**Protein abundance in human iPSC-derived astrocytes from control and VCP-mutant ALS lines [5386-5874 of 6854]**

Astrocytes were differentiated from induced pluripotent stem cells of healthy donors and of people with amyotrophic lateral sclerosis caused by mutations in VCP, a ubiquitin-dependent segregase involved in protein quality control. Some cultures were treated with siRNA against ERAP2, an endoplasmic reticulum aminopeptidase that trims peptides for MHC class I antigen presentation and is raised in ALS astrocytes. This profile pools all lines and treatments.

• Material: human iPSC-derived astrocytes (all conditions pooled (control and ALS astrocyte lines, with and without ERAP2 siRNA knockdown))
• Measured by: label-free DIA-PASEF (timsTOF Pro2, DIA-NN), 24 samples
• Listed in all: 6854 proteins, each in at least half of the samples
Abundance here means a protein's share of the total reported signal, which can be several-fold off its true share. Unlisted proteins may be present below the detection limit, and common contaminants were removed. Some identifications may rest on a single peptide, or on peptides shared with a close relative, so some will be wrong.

gene	protein name	abundance (ppm)	seen in
ZBED3	Zinc finger BED domain-containing protein 3	20	22/24
SLC25A17	Peroxisomal membrane protein PMP34	20	16/24
AP5M1	AP-5 complex subunit mu-1	20	23/24
UTP6	U3 small nucleolar RNA-associated protein 6 homolog	20	23/24
ATP6V0A2	V-type proton ATPase 116 kDa subunit a 2	20	15/24
SPIRE1	Protein spire homolog 1	20	24/24
ARHGEF10L	Rho guanine nucleotide exchange factor 10-like protein	20	21/24
ANKRD28	Serine/threonine-protein phosphatase 6 regulatory ankyrin repeat subunit A	20	22/24
PPP2CB	Serine/threonine-protein phosphatase 2A catalytic subunit beta isoform	20	22/24
TRAF1	TNF receptor-associated factor 1	20	14/24
SUPT7L	STAGA complex 65 subunit gamma	20	20/24
TRIM32	E3 ubiquitin-protein ligase TRIM32	20	24/24
B4GALT7	Beta-1,4-galactosyltransferase 7	20	20/24
MACROD2	ADP-ribose glycohydrolase MACROD2	20	24/24
CEP131	Centrosomal protein of 131 kDa	20	23/24
RMC1	Regulator of MON1-CCZ1 complex	20	21/24
LARP6	La-related protein 6	20	24/24
BCAR3	Breast cancer anti-estrogen resistance protein 3	20	24/24
NFATC1	Nuclear factor of activated T-cells, cytoplasmic 1	20	23/24
TEAD1	Transcriptional enhancer factor TEF-1	20	20/24
INTS6	Integrator complex subunit 6	20	20/24
B9D1	B9 domain-containing protein 1	20	22/24
RUNX2	Runt-related transcription factor 2	20	20/24
TRIM24	Transcription intermediary factor 1-alpha	20	19/24
SP140L	Nuclear body protein SP140-like protein	20	14/24
NDRG1	Protein NDRG1	20	22/24
GPN1	GPN-loop GTPase 1	20	24/24
CHRAC1	Chromatin accessibility complex protein 1	20	19/24
ATF6	Cyclic AMP-dependent transcription factor ATF-6 alpha	20	23/24
CRBN	Protein cereblon	20	20/24
MROH1	Maestro heat-like repeat-containing protein family member 1	20	21/24
LRCH1	Leucine-rich repeat and calponin homology domain-containing protein 1	19	23/24
IFT20	Intraflagellar transport protein 20 homolog	19	21/24
CNOT8	CCR4-NOT transcription complex subunit 8	19	16/24
PLEKHF1	Pleckstrin homology domain-containing family F member 1	19	21/24
FBLN5	Fibulin-5	19	15/24
GNB4	Guanine nucleotide-binding protein subunit beta-4	19	18/24
SEPTIN4	Septin-4	19	20/24
RBMS2	RNA-binding motif, single-stranded-interacting protein 2	19	24/24
NOP53	Ribosome biogenesis protein NOP53	19	24/24
PARD6G	Partitioning defective 6 homolog gamma	19	24/24
RPS19BP1	Active regulator of SIRT1	19	22/24
PLPP6	Polyisoprenoid diphosphate/phosphate phosphohydrolase PLPP6	19	21/24
HMCES	Abasic site processing protein HMCES	19	23/24
MAEA	E3 ubiquitin-protein transferase MAEA	19	22/24
POLD3	DNA polymerase delta subunit 3	19	21/24
PFKFB3	6-phosphofructo-2-kinase/fructose-2,6-bisphosphatase 3	19	21/24
NAA11	N-alpha-acetyltransferase 11	19	23/24
DPY19L4	Probable C-mannosyltransferase DPY19L4	19	19/24
CMIP	C-Maf-inducing protein	19	20/24
PAK1IP1	p21-activated protein kinase-interacting protein 1	19	15/24
DHX40	Probable ATP-dependent RNA helicase DHX40	19	24/24
PLS1	Plastin-1	19	23/24
CEP164	Centrosomal protein of 164 kDa	19	22/24
SLC30A7	Zinc transporter 7	19	15/24
CCNYL1	Cyclin-Y-like protein 1	19	24/24
ALPK2	Alpha-protein kinase 2	19	18/24
DCAF16	DDB1- and CUL4-associated factor 16	19	22/24
RAB27A	Ras-related protein Rab-27A	19	17/24
POLR3F	DNA-directed RNA polymerase III subunit RPC6	19	23/24
CHST3	Carbohydrate sulfotransferase 3	19	17/24
THSD4	Thrombospondin type-1 domain-containing protein 4	19	20/24
ZKSCAN8	Zinc finger protein with KRAB and SCAN domains 8	19	17/24
BLOC1S5	Biogenesis of lysosome-related organelles complex 1 subunit 5	19	23/24
NCOR1	Nuclear receptor corepressor 1	19	24/24
PRKAB2	5'-AMP-activated protein kinase subunit beta-2	19	18/24
MANEA	Glycoprotein endo-alpha-1,2-mannosidase	19	18/24
KDM2A	Lysine-specific demethylase 2A	19	23/24
GCAT	2-amino-3-ketobutyrate coenzyme A ligase, mitochondrial	19	18/24
NPC2	NPC intracellular cholesterol transporter 2	19	24/24
MCMBP	Mini-chromosome maintenance complex-binding protein	19	23/24
HAUS1	HAUS augmin-like complex subunit 1	19	21/24
MAPK10	Mitogen-activated protein kinase 10	19	22/24
EOGT	EGF domain-specific O-linked N-acetylglucosamine transferase	19	19/24
MAP2K7	Dual specificity mitogen-activated protein kinase kinase 7	19	24/24
SHROOM2	Protein Shroom2	19	24/24
CCDC88C	Protein Daple	19	20/24
SPATA33	Spermatogenesis-associated protein 33	19	23/24
CORO1A	Coronin-1A	19	24/24
NLE1	Notchless protein homolog 1	19	16/24
SETMAR	Histone-lysine N-methyltransferase SETMAR	19	22/24
RABGAP1L		19	21/24
CEP43	Centrosomal protein 43	19	23/24
ZFTRAF1	Zinc finger TRAF-type-containing protein 1	19	21/24
DNAJA4	DnaJ homolog subfamily A member 4	19	22/24
TMEM35A	Novel acetylcholine receptor chaperone	19	17/24
NDUFB7	NADH dehydrogenase [ubiquinone] 1 beta subcomplex subunit 7	19	22/24
CRTC3	CREB-regulated transcription coactivator 3	19	24/24
COQ8A	Atypical kinase COQ8A, mitochondrial	19	18/24
IL18	Interleukin-18	19	18/24
PLEKHG1	Pleckstrin homology domain-containing family G member 1	19	24/24
ERAP2	Endoplasmic reticulum aminopeptidase 2	19	21/24
NGEF	Ephexin-1	19	22/24
INTS2	Integrator complex subunit 2	19	19/24
SRFBP1	Serum response factor-binding protein 1	19	24/24
RHOBTB3	Rho-related BTB domain-containing protein 3	19	17/24
UNC13B	Protein unc-13 homolog B	19	23/24
MRPL34	Large ribosomal subunit protein bL34m	19	24/24
NOP14	Nucleolar protein 14	19	24/24
NCOA7	Nuclear receptor coactivator 7	19	15/24
ZNF24	Zinc finger protein 24	19	20/24
TXNIP	Thioredoxin-interacting protein	19	20/24
ATPAF1	ATP synthase mitochondrial F1 complex assembly factor 1	19	20/24
AEBP1	Adipocyte enhancer-binding protein 1	19	23/24
POMK	Protein O-mannose kinase	19	23/24
ACSS1	Acetyl-coenzyme A synthetase 2-like, mitochondrial	19	16/24
PPM1L	Protein phosphatase 1L	19	18/24
KLHL22	Kelch-like protein 22	19	18/24
DCP1A	mRNA-decapping enzyme 1A	19	24/24
BCL10	B-cell lymphoma/leukemia 10	19	24/24
PTS	6-pyruvoyl tetrahydrobiopterin synthase	19	23/24
RALGPS2	Ras-specific guanine nucleotide-releasing factor RalGPS2	19	19/24
TBPL1	TATA box-binding protein-like 1	19	17/24
SAMD9	Sterile alpha motif domain-containing protein 9	19	22/24
SH2D3C	SH2 domain-containing protein 3C	19	15/24
METAP1D	Methionine aminopeptidase 1D, mitochondrial	19	20/24
NR3C1	Glucocorticoid receptor	19	21/24
KDM5B	Lysine-specific demethylase 5B	19	18/24
EPS8L2	Epidermal growth factor receptor kinase substrate 8-like protein 2	19	18/24
TATDN3	Deoxyribonuclease TATDN3	19	24/24
RNGTT	mRNA-capping enzyme	19	21/24
DDHD2	Triacylglycerol hydrolase DDHD2	19	22/24
PLEKHA4	Pleckstrin homology domain-containing family A member 4	19	24/24
GINS3	DNA replication complex GINS protein PSF3	19	23/24
NDC80	Kinetochore protein NDC80 homolog	18	23/24
HDAC4	Histone deacetylase 4	18	24/24
OSBPL5	Oxysterol-binding protein-related protein 5	18	23/24
SMTN	Smoothelin	18	17/24
ERMP1	Endoplasmic reticulum metallopeptidase 1	18	17/24
UPF3B	Regulator of nonsense transcripts 3B	18	24/24
DOLPP1	Dolichyldiphosphatase 1	18	17/24
NPR2	Atrial natriuretic peptide receptor 2	18	24/24
CHD8	Chromodomain-helicase-DNA-binding protein 8	18	24/24
NAPRT	Nicotinate phosphoribosyltransferase	18	24/24
NPM3	Nucleoplasmin-3	18	20/24
NCAM2	Neural cell adhesion molecule 2	18	16/24
DIPK2A	Divergent protein kinase domain 2A	18	22/24
TXLNB	Beta-taxilin	18	22/24
KIF7	Kinesin-like protein KIF7	18	23/24
BBS7	BBSome complex member BBS7	18	20/24
MDK	Midkine	18	23/24
GLCE	D-glucuronyl C5-epimerase	18	15/24
NIP7	60S ribosome subunit biogenesis protein NIP7 homolog	18	18/24
PIK3R2	Phosphatidylinositol 3-kinase regulatory subunit beta	18	24/24
RNF170	E3 ubiquitin-protein ligase RNF170	18	21/24
KIAA0513	Uncharacterized protein KIAA0513	18	23/24
GOLPH3L	Golgi phosphoprotein 3-like	18	22/24
URB1	Nucleolar pre-ribosomal-associated protein 1	18	17/24
BAG1	BAG family molecular chaperone regulator 1	18	18/24
MAP6	Microtubule-associated protein 6	18	24/24
SAMD1	Sterile alpha motif domain-containing protein 1	18	24/24
CERS5	Ceramide synthase 5	18	19/24
HMGN5	High mobility group nucleosome-binding domain-containing protein 5	18	23/24
LYRM4	LYR motif-containing protein 4	18	21/24
RRM2	Ribonucleoside-diphosphate reductase subunit M2	18	16/24
TMEM179B	Transmembrane protein 179B	18	22/24
DDX31	ATP-dependent DNA helicase DDX31	18	18/24
SCARF2	Scavenger receptor class F member 2	18	23/24
CRTC2	CREB-regulated transcription coactivator 2	18	22/24
ARMH3	Armadillo-like helical domain-containing protein 3	18	20/24
CADPS	Calcium-dependent secretion activator 1	18	19/24
UHRF2	E3 ubiquitin-protein ligase UHRF2	18	22/24
GORASP1	Golgi reassembly-stacking protein 1	18	24/24
DSTYK	Dual serine/threonine and tyrosine protein kinase	18	18/24
RPUSD2	Pseudouridylate synthase RPUSD2	18	20/24
AVEN	Cell death regulator Aven	18	24/24
ALG11	GDP-Man:Man(3)GlcNAc(2)-PP-Dol alpha-1,2-mannosyltransferase	18	16/24
BICD1	Protein bicaudal D homolog 1	18	24/24
URB2	Unhealthy ribosome biogenesis protein 2 homolog	18	22/24
DCAF13	DDB1- and CUL4-associated factor 13	18	22/24
CDC16	Cell division cycle protein 16 homolog	18	17/24
SERPING1	Plasma protease C1 inhibitor	18	21/24
FPGS	Folylpolyglutamate synthase, mitochondrial	18	22/24
HEATR5B	HEAT repeat-containing protein 5B	18	17/24
MNAT1	CDK-activating kinase assembly factor MAT1	18	21/24
ZNHIT2	Zinc finger HIT domain-containing protein 2	18	22/24
DYNC2LI1	Cytoplasmic dynein 2 light intermediate chain 1	18	23/24
TTC26		18	19/24
OSGEPL1	tRNA N6-adenosine threonylcarbamoyltransferase, mitochondrial	18	18/24
DTX3	Probable E3 ubiquitin-protein ligase DTX3	18	23/24
FEZ1	Fasciculation and elongation protein zeta-1	18	22/24
LOXL4	Lysyl oxidase homolog 4	18	16/24
ZNF629	Zinc finger protein 629	18	18/24
COIL	Coilin	18	24/24
SIK2	Serine/threonine-protein kinase SIK2	18	24/24
SMG5	Nonsense-mediated mRNA decay factor SMG5	18	24/24
H1-1	Histone H1.1	18	18/24
PPAN	Suppressor of SWI4 1 homolog	18	23/24
CA14	Carbonic anhydrase 14	18	17/24
PCID2	PCI domain-containing protein 2	18	21/24
RTN4IP1	NAD(P)H oxidoreductase RTN4IP1, mitochondrial	18	22/24
ANGPTL2	Angiopoietin-related protein 2	18	24/24
MTIF3	Translation initiation factor IF-3, mitochondrial	18	23/24
WDR73	Integrator complex assembly factor WDR73	18	21/24
MRPL54	Large ribosomal subunit protein mL54	18	14/24
MAX	Protein max	18	23/24
SCO2	Protein SCO2 homolog, mitochondrial	18	22/24
DDA1	DET1- and DDB1-associated protein 1	18	16/24
CDC42EP2	Cdc42 effector protein 2	18	22/24
TTYH2	Protein tweety homolog 2	18	22/24
PIGO	GPI ethanolamine phosphate transferase 3, catalytic subunit	18	22/24
TAF6L	TAF6-like RNA polymerase II p300/CBP-associated factor-associated factor 65 kDa subunit 6L	18	19/24
MRPL20	Large ribosomal subunit protein bL20m	18	23/24
AATF	Protein AATF	18	21/24
MED23	Mediator of RNA polymerase II transcription subunit 23	18	19/24
AKR1C3	Aldo-keto reductase family 1 member C3	17	22/24
KIF1C	Kinesin-like protein KIF1C	17	24/24
SLC49A4	Solute carrier family 49 member 4	17	16/24
PAXBP1	PAX3- and PAX7-binding protein 1	17	17/24
TMEM222	Transmembrane protein 222	17	21/24
LONP2	Lon protease homolog 2, peroxisomal	17	22/24
LTBP3	Latent-transforming growth factor beta-binding protein 3	17	18/24
ARFGEF2	Brefeldin A-inhibited guanine nucleotide-exchange protein 2	17	24/24
PIP5K1A	Phosphatidylinositol 4-phosphate 5-kinase type-1 alpha	17	15/24
PLBD1	Phospholipase B-like 1	17	18/24
USP32	Ubiquitin carboxyl-terminal hydrolase 32	17	19/24
DCBLD1	Discoidin, CUB and LCCL domain-containing protein 1	17	20/24
ZNF219	Zinc finger protein 219	17	24/24
PBX1	Pre-B-cell leukemia transcription factor 1	17	23/24
PHC3	Polyhomeotic-like protein 3	17	20/24
SLC9A1	Sodium/hydrogen exchanger 1	17	20/24
UACA	Uveal autoantigen with coiled-coil domains and ankyrin repeats	17	24/24
PCDH1	Protocadherin-1	17	23/24
POMP	Proteasome maturation protein	17	24/24
JAG1	Protein jagged-1	17	24/24
DACT3	Dapper homolog 3	17	23/24
NEPRO	Nucleolus and neural progenitor protein	17	18/24
CUEDC1	CUE domain-containing protein 1	17	23/24
PARD6B	Partitioning defective 6 homolog beta	17	20/24
BIRC2	Baculoviral IAP repeat-containing protein 2	17	21/24
FAM171A2	Protein FAM171A2	17	24/24
NR2C2AP	Nuclear receptor 2C2-associated protein	17	20/24
NANP	N-acylneuraminate-9-phosphatase	17	21/24
IRF2BP2	Interferon regulatory factor 2-binding protein 2	17	18/24
DOCK6	Dedicator of cytokinesis protein 6	17	23/24
CNOT10	CCR4-NOT transcription complex subunit 10	17	23/24
MARK3	MAP/microtubule affinity-regulating kinase 3	17	23/24
SFT2D3	Vesicle transport protein SFT2C	17	18/24
CD58	Lymphocyte function-associated antigen 3	17	18/24
NEIL2	Endonuclease 8-like 2	17	22/24
RIOK2	Serine/threonine-protein kinase RIO2	17	17/24
DIAPH2	Protein diaphanous homolog 2	17	23/24
MED1	Mediator of RNA polymerase II transcription subunit 1	17	21/24
FZD3	Frizzled-3	17	20/24
BLOC1S3	Biogenesis of lysosome-related organelles complex 1 subunit 3	17	24/24
ANAPC16	Anaphase-promoting complex subunit 16	17	23/24
PRPF39	Pre-mRNA-processing factor 39	17	15/24
RINT1	RAD50-interacting protein 1	17	21/24
SPEN	Msx2-interacting protein	17	23/24
SNX33	Sorting nexin-33	17	17/24
RBPJ	Recombining binding protein suppressor of hairless	17	20/24
FAM210A	Protein FAM210A	17	14/24
RBMS1	RNA-binding motif, single-stranded-interacting protein 1	17	20/24
HPF1	Histone PARylation factor 1	17	24/24
MED8	Mediator of RNA polymerase II transcription subunit 8	17	20/24
WWP1	NEDD4-like E3 ubiquitin-protein ligase WWP1	17	23/24
GINS2	DNA replication complex GINS protein PSF2	17	13/24
ARL4C	ADP-ribosylation factor-like protein 4C	17	23/24
EDNRB	Endothelin receptor type B	17	20/24
KLHL5	Kelch-like protein 5	17	16/24
BOLA1	BolA-like protein 1	17	15/24
EVL	Ena/VASP-like protein	17	22/24
MARF1	Meiosis regulator and mRNA stability factor 1	17	23/24
TSC1	Hamartin	17	24/24
SLC7A11	Cystine/glutamate transporter	17	18/24
REEP4	Receptor expression-enhancing protein 4	17	17/24
TRIM36	E3 ubiquitin-protein ligase TRIM36	17	19/24
GTF2H4	General transcription factor IIH subunit 4	17	18/24
IFT52	Intraflagellar transport protein 52 homolog	17	16/24
PDZD8	PDZ domain-containing protein 8	17	22/24
CCDC141	Coiled-coil domain-containing protein 141	17	23/24
CCDC144A	Coiled-coil domain-containing protein 144A	17	15/24
DDB2	DNA damage-binding protein 2	17	17/24
DHRSX	Polyprenol dehydrogenase	17	20/24
GRAMD2B	GRAM domain-containing protein 2B	17	22/24
DENND5B	DENN domain-containing protein 5B	17	22/24
HYPK	Huntingtin-interacting protein K	17	23/24
PEX19	Peroxisomal biogenesis factor 19	17	21/24
CCDC32	Coiled-coil domain-containing protein 32	17	23/24
SLC6A8	Sodium- and chloride-dependent creatine transporter 1	17	16/24
INTS9	Integrator complex subunit 9	17	21/24
BTN3A3	Butyrophilin subfamily 3 member A3	17	16/24
EVI5L	EVI5-like protein	17	24/24
RAF1	RAF proto-oncogene serine/threonine-protein kinase	17	22/24
SLC25A23	Mitochondrial adenyl nucleotide antiporter SLC25A23	17	19/24
MLYCD	Malonyl-CoA decarboxylase, mitochondrial	17	23/24
WASHC2C	WASH complex subunit 2C	17	23/24
LYAR	Cell growth-regulating nucleolar protein	17	20/24
PM20D2	Xaa-Arg dipeptidase	17	22/24
RSBN1	Lysine-specific demethylase 9	17	19/24
PPP2R5A	Serine/threonine-protein phosphatase 2A 56 kDa regulatory subunit alpha isoform	17	17/24
TAF9B	Transcription initiation factor TFIID subunit 9B	17	20/24
GPATCH11	G patch domain-containing protein 11	17	24/24
PIK3R1	Phosphatidylinositol 3-kinase regulatory subunit alpha	17	21/24
RAP2A	Ras-related protein Rap-2a	17	21/24
RRAGA	Ras-related GTP-binding protein A	17	19/24
DDX28	Probable ATP-dependent RNA helicase DDX28	17	22/24
UPRT	Uracil phosphoribosyltransferase homolog	17	20/24
INHBE	Inhibin beta E chain	17	12/24
POLR2I	DNA-directed RNA polymerase II subunit RPB9	17	19/24
AMZ2	Archaemetzincin-2	17	15/24
WDR3	WD repeat-containing protein 3	17	18/24
CYTH2	Cytohesin-2	17	21/24
LPGAT1	Acyl-CoA:lysophosphatidylglycerol acyltransferase 1	17	24/24
LONRF2	LON peptidase N-terminal domain and RING finger protein 2	17	20/24
GEMIN6	Gem-associated protein 6	17	24/24
SH3BP5L	SH3 domain-binding protein 5-like	17	22/24
SERF2	Small EDRK-rich factor 2	17	20/24
NSUN6	tRNA (cytosine(72)-C(5))-methyltransferase NSUN6	17	17/24
ZC3H18	Zinc finger CCCH domain-containing protein 18	17	23/24
SNX14	Sorting nexin-14	17	20/24
SLC4A7	Sodium bicarbonate cotransporter 3	17	24/24
CNEP1R1	Nuclear envelope phosphatase-regulatory subunit 1	17	18/24
MRM3	rRNA methyltransferase 3, mitochondrial	16	23/24
KTI12	Protein KTI12 homolog	16	24/24
DHRS4	Dehydrogenase/reductase SDR family member 4	16	21/24
CA3	Carbonic anhydrase 3	16	23/24
MED15	Mediator of RNA polymerase II transcription subunit 15	16	24/24
ASB1	Ankyrin repeat and SOCS box protein 1	16	20/24
POLR2F	DNA-directed RNA polymerases I, II, and III subunit RPABC2	16	21/24
ADCY2	Adenylate cyclase type 2	16	20/24
CCDC9B	Coiled-coil domain-containing protein 9B	16	22/24
NSD2	Histone-lysine N-methyltransferase NSD2	16	15/24
RCHY1	RING finger and CHY zinc finger domain-containing protein 1	16	20/24
PGS1	CDP-diacylglycerol--glycerol-3-phosphate 3-phosphatidyltransferase, mitochondrial	16	24/24
SNRPG	Small nuclear ribonucleoprotein G	16	14/24
PDPK1	3-phosphoinositide-dependent protein kinase 1	16	21/24
RSAD2	S-adenosylmethionine-dependent nucleotide dehydratase RSAD2	16	13/24
PRORP	Mitochondrial ribonuclease P catalytic subunit	16	18/24
TRAPPC6A	Trafficking protein particle complex subunit 6A	16	22/24
GTF2B	Transcription initiation factor IIB	16	22/24
NAP1L5	Nucleosome assembly protein 1-like 5	16	20/24
MICALL2	MICAL-like protein 2	16	24/24
LETMD1	LETM1 domain-containing protein 1	16	17/24
LAYN	Layilin	16	21/24
GRAMD1A	Protein Aster-A	16	21/24
OBSL1	Obscurin-like protein 1	16	21/24
MICU2	Calcium uptake protein 2, mitochondrial	16	19/24
ZC3HAV1L	Zinc finger CCCH-type antiviral protein 1-like	16	22/24
PCDHGC5	Protocadherin gamma-C5	16	18/24
NGDN	Neuroguidin	16	23/24
DEPTOR	DEP domain-containing mTOR-interacting protein	16	17/24
RBM38	RNA-binding protein 38	16	23/24
SPG7	Mitochondrial inner membrane m-AAA protease component paraplegin	16	18/24
ARFRP1	ADP-ribosylation factor-related protein 1	16	17/24
LOXL2	Lysyl oxidase homolog 2	16	19/24
COX6B1	Cytochrome c oxidase subunit 6B1	16	23/24
TPST1	Protein-tyrosine sulfotransferase 1	16	23/24
TFB1M	Dimethyladenosine transferase 1, mitochondrial	16	24/24
TLE4	Transducin-like enhancer protein 4	16	22/24
CIBAR2	CBY1-interacting BAR domain-containing protein 2	16	19/24
CBLL1	E3 ubiquitin-protein ligase Hakai	16	21/24
TMF1	TATA element modulatory factor	16	24/24
MTHFS	5-formyltetrahydrofolate cyclo-ligase	16	19/24
TTC19	Tetratricopeptide repeat protein 19, mitochondrial	16	17/24
CCDC85C	Coiled-coil domain-containing protein 85C	16	20/24
RTF2	Replication termination factor 2	16	24/24
PSKH2	Serine/threonine-protein kinase H2	16	19/24
KATNA1	Katanin p60 ATPase-containing subunit A1	16	12/24
C5orf24	UPF0461 protein C5orf24	16	23/24
FKRP	Ribitol 5-phosphate transferase FKRP	16	23/24
EXOSC3	Exosome complex component RRP40	16	23/24
ATF7	Cyclic AMP-dependent transcription factor ATF-7	16	22/24
BBS1	BBSome complex member BBS1	16	19/24
MAP4K3	Mitogen-activated protein kinase kinase kinase kinase 3	16	24/24
PPP2R2D	Serine/threonine-protein phosphatase 2A 55 kDa regulatory subunit B delta isoform	16	17/24
ACTR5	Actin-related protein 5	16	18/24
SSH3	Protein phosphatase Slingshot homolog 3	16	19/24
GNB1L	Guanine nucleotide-binding protein subunit beta-like protein 1	16	20/24
GDAP1L1	Ganglioside-induced differentiation-associated protein 1-like 1	16	21/24
UCK2	Uridine-cytidine kinase 2	16	18/24
POLR3E	DNA-directed RNA polymerase III subunit RPC5	16	23/24
GYG2	Glycogenin-2	16	19/24
MBNL2	Muscleblind-like protein 2	16	23/24
VHL	von Hippel-Lindau disease tumor suppressor	16	18/24
EFR3B	Protein EFR3 homolog B	16	16/24
SHARPIN	Sharpin	16	24/24
PDK3	[Pyruvate dehydrogenase (acetyl-transferring)] kinase isozyme 3, mitochondrial	16	19/24
FBXO21	F-box only protein 21	16	22/24
SUMO2	Small ubiquitin-related modifier 2	16	23/24
PAOX	Peroxisomal N(1)-acetyl-spermine/spermidine oxidase	16	20/24
RTKN	Rhotekin	16	19/24
TRMT1L	tRNA (guanine(27)-N(2))-dimethyltransferase	16	18/24
CDK5RAP2	CDK5 regulatory subunit-associated protein 2	16	19/24
VAMP4	Vesicle-associated membrane protein 4	16	22/24
PPP3CC	Serine/threonine-protein phosphatase 2B catalytic subunit gamma isoform	16	14/24
ARHGAP29	Rho GTPase-activating protein 29	16	17/24
WAPL	Wings apart-like protein homolog	16	24/24
CNNM3	Metal transporter CNNM3	16	20/24
FBXW11	F-box/WD repeat-containing protein 11	16	20/24
GEMIN7	Gem-associated protein 7	16	17/24
MED4	Mediator of RNA polymerase II transcription subunit 4	16	22/24
VRK3	Serine/threonine-protein kinase VRK3	16	22/24
TMEM17	Transmembrane protein 17	16	12/24
BRD2	Bromodomain-containing protein 2	16	23/24
KIF26B	Kinesin-like protein KIF26B	16	18/24
ASB6	Ankyrin repeat and SOCS box protein 6	16	23/24
CAMKK1	Calcium/calmodulin-dependent protein kinase kinase 1	16	24/24
ZNF592	Zinc finger protein 592	16	18/24
PXDC1	PX domain-containing protein 1	16	18/24
LMBRD1	Lysosomal cobalamin transport escort protein LMBD1	16	19/24
TBC1D10A	TBC1 domain family member 10A	16	23/24
PARG	Poly(ADP-ribose) glycohydrolase	16	18/24
CKS1B	Cyclin-dependent kinases regulatory subunit 1	16	22/24
LMF1	Lipase maturation factor 1	16	17/24
ZDHHC5	Palmitoyltransferase ZDHHC5	16	24/24
SLC25A15	Mitochondrial ornithine transporter 1	16	17/24
ENSA	Alpha-endosulfine	16	20/24
HEXIM1	Protein HEXIM1	16	24/24
C9orf50	Uncharacterized protein C9orf50	16	20/24
FKBP5	Peptidyl-prolyl cis-trans isomerase FKBP5	16	20/24
WRAP53	Telomerase Cajal body protein 1	16	17/24
NAA16	N-alpha-acetyltransferase 16, NatA auxiliary subunit	16	20/24
OSBPL10	Oxysterol-binding protein-related protein 10	16	22/24
KIF11	Kinesin-like protein KIF11	16	16/24
AGAP3	Arf-GAP with GTPase, ANK repeat and PH domain-containing protein 3	15	24/24
IFIT2	Interferon-induced protein with tetratricopeptide repeats 2	15	16/24
LRRC41	Leucine-rich repeat-containing protein 41	15	20/24
CTSZ	Cathepsin Z	15	15/24
SUGCT	Succinyl-CoA:glutarate CoA-transferase	15	16/24
NSD3	Histone-lysine N-methyltransferase NSD3	15	23/24
PAK1	Serine/threonine-protein kinase PAK 1	15	23/24
SLC37A4	Glucose-6-phosphate exchanger SLC37A4	15	20/24
LYN	Tyrosine-protein kinase Lyn	15	13/24
RANGRF	Ran guanine nucleotide release factor	15	24/24
OXSM	3-oxoacyl-[acyl-carrier-protein] synthase, mitochondrial	15	16/24
ACTB	Actin, cytoplasmic 1	15	23/24
MT-ND4	NADH-ubiquinone oxidoreductase chain 4	15	17/24
MBLAC1	Metallo-beta-lactamase domain-containing protein 1	15	21/24
RRP7A	Ribosomal RNA-processing protein 7 homolog A	15	19/24
RGL1	Ral guanine nucleotide dissociation stimulator-like 1	15	16/24
NOL8	Nucleolar protein 8	15	24/24
PHKG2	Phosphorylase b kinase gamma catalytic chain, liver/testis isoform	15	17/24
PTPRK	Receptor-type tyrosine-protein phosphatase kappa	15	23/24
MORC2	ATPase MORC2	15	24/24
TSC22D1	TSC22 domain family protein 1	15	22/24
AQP1	Aquaporin-1	15	19/24
PSMB10	Proteasome subunit beta type-10	15	24/24
GPSM2	G-protein-signaling modulator 2	15	24/24
TOR3A	Torsin-3A	15	16/24
CIBAR1	CBY1-interacting BAR domain-containing protein 1	15	23/24
RALGAPA2	Ral GTPase-activating protein subunit alpha-2	15	23/24
RPL22L1	Ribosomal protein eL22-like	15	22/24
ARSD	Arylsulfatase D	15	20/24
TFB2M	Dimethyladenosine transferase 2, mitochondrial	15	18/24
XPO6	Exportin-6	15	17/24
RCC1L	RCC1-like G exchanging factor-like protein	15	20/24
MAP2K6	Dual specificity mitogen-activated protein kinase kinase 6	15	17/24
STK11	Serine/threonine-protein kinase STK11	15	19/24
HPS3	BLOC-2 complex member HPS3	15	18/24
SMIM12	Small integral membrane protein 12	15	20/24
IFRD2	Interferon-related developmental regulator 2	15	24/24
FBXO3	F-box only protein 3	15	19/24
BMP2K	BMP-2-inducible protein kinase	15	20/24
PRKD1	Serine/threonine-protein kinase D1	15	19/24
ASAP2	Arf-GAP with SH3 domain, ANK repeat and PH domain-containing protein 2	15	13/24
UNC119	Protein unc-119 homolog A	15	22/24
TPGS1	Tubulin polyglutamylase complex subunit 1	15	23/24
STX2	Syntaxin-2	15	21/24
ARIH2	E3 ubiquitin-protein ligase ARIH2	15	18/24
ATG101	Autophagy-related protein 101	15	17/24
NAA20	N-alpha-acetyltransferase 20	15	16/24
ATXN1L	Ataxin-1-like	15	22/24
CTU1	Cytoplasmic tRNA 2-thiolation protein 1	15	17/24
WDFY2	WD repeat and FYVE domain-containing protein 2	15	21/24
CPS1	Carbamoyl-phosphate synthase [ammonia], mitochondrial	15	22/24
SEMA6D	Semaphorin-6D	15	20/24
MED12	Mediator of RNA polymerase II transcription subunit 12	15	24/24
CENPE	Centromere-associated protein E	15	16/24
TMEM254	Transmembrane protein 254	15	16/24
TCP11L1	T-complex protein 11-like protein 1	15	20/24
GCFC2	Intron Large complex component GCFC2	15	21/24
SMAD2	Mothers against decapentaplegic homolog 2	15	15/24
KRTCAP2	Dolichyl-diphosphooligosaccharide--protein glycosyltransferase subunit KCP2	15	19/24
FER1L4		15	20/24
FHIP2A	FHF complex subunit HOOK interacting protein 2A	15	20/24
SLC22A17	Solute carrier family 22 member 17	15	16/24
TMEM70	Transmembrane protein 70, mitochondrial	15	16/24
SBNO2	Protein strawberry notch homolog 2	15	20/24
TIMM21	Mitochondrial import inner membrane translocase subunit Tim21	15	19/24
MPPE1	Metallophosphoesterase 1	15	22/24
KDELR1	ER lumen protein-retaining receptor 1	15	14/24
ZNF768	Zinc finger protein 768	15	23/24
ST7	Suppressor of tumorigenicity 7 protein	15	20/24
SH3RF1	E3 ubiquitin-protein ligase SH3RF1	15	22/24
ZNF827	Zinc finger protein 827	15	19/24
AHR	Aryl hydrocarbon receptor	15	19/24
WARS2	Tryptophan--tRNA ligase, mitochondrial	15	23/24
NUDT10	Diphosphoinositol polyphosphate phosphohydrolase 3-alpha	15	18/24